Taf2 (Transcription initiation factor TFIID subunit 2), Drosophila melanogaster

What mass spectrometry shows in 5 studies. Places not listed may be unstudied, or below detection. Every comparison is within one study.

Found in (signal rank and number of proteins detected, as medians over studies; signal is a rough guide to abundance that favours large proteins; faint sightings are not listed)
  prepupa	no. 1200 of 6900 (1 study)
  larva	no. 1300 of 5000 (1 study)
  S2R+ cells	no. 2500 of 4200 (1 study)

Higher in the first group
  P. entomophila infection (6 h) vs uninfected, in dissected guts of adult male Drosophila melanogaster: 2.6x (n=5)
  P. entomophila infection (16 h) vs uninfected, in dissected guts of adult male Drosophila melanogaster: 2.4x (n=5)

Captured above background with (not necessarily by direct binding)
  NTAP-Ph pull-down vs mock pull-down, in anti-protein A pull-downs from cryo-milled Drosophila melanogaster embryos: 2.6x (n=3)

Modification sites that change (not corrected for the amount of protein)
  K1066 SUMOylation (diGly remnant on lysine) (Q24325): 6xHis-SUMO-TR pull-down vs wild-type control pull-down, in ovaries of adult Drosophila melanogaster, Ni-affinity purified and K-GG enriched: quantified only in His-SUMO (n=3)